## Oryza sativa Os04g0650000 Oryzain alpha chain

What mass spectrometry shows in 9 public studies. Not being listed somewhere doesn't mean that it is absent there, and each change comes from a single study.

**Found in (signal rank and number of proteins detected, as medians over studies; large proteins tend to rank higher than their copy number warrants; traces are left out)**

* leaf (Oryza sativa with Magnaporthe oryzae) [rank 18 of 2300 (1 study)]
* leaf [rank 140 of 6200 (7 studies, 53 to 1200)]
* seedling [rank 200 of 4200 (1 study)]
* leaf (Oryza sativa with Schizotetranychus oryzae) [rank 130 of 510 (1 study)]
* shoot [rank 420 of 4300 (1 study)]
* shoot (Oryza sativa with Rhizoctonia solani) [rank 470 of 4300 (1 study)]
* seed [rank 1400 of 6000 (1 study)]

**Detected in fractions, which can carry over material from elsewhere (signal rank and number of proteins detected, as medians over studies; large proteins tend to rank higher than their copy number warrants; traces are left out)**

* shoot, extracellular vesicles (Oryza sativa with Rhizoctonia solani) [rank 440 of 3300 (1 study)]
* shoot, extracellular vesicles [rank 580 of 3900 (1 study)]

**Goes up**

* Schizotetranychus oryzae infestation vs control — leaves of greenhouse-grown Oryza sativa cv. Nipponbare plants — 2.3x (n=3)

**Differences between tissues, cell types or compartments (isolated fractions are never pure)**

* seed vs leaf — Oryza sativa — 9.5x lower (n=3)